# Protein changes in mouse skeletal muscle with age under ad libitum feeding

Unenriched protein digests of skeletal muscle from old and young mice, both fed freely, were compared by TMT isobaric labelling. The study set out to see how aging and lifelong caloric restriction reshape muscle protein phosphorylation. From phosphorylation of its substrates, it concluded that aging enhances protein kinase A signalling and caloric restriction suppresses it.

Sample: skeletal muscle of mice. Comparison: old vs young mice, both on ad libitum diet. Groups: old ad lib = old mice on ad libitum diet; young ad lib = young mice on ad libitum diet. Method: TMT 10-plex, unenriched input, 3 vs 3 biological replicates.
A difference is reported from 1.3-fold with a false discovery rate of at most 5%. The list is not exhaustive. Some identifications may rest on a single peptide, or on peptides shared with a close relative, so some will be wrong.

Of 828 proteins tested, 6 were higher and 5 lower in “old ad lib” than in “young ad lib”.

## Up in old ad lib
gene	fold	replicates agreeing	q
Ighm	2×	3/3	0.04
Hspa5	1.8×	3/3	0.004
Casq1	1.7×	3/3	0.01
P4hb	1.6×	3/3	0.01
Slc25a5	1.6×	3/3	0.04
Serpinb6a	1.5×	3/3	0.04

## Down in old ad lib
gene	fold	replicates agreeing	q
Actc1	3.8×	3/3	0.0001
Ampd1	1.6×	3/3	0.01
Pdlim7	1.6×	3/3	0.04
Col6a3	1.6×	3/3	0.02
Mybph	1.4×	3/3	0.04

Few proteins pass the strict test for a difference with age. Those higher in old muscle include the ER chaperones BiP and protein disulfide-isomerase and the immunoglobulin mu chain, which may reflect more immune cells or plasma proteins in the tissue. Cardiac alpha-actin and myosin-binding protein H are lower in old muscle; both are expressed more during muscle development and regeneration, so the difference may partly reflect the age of the young animals.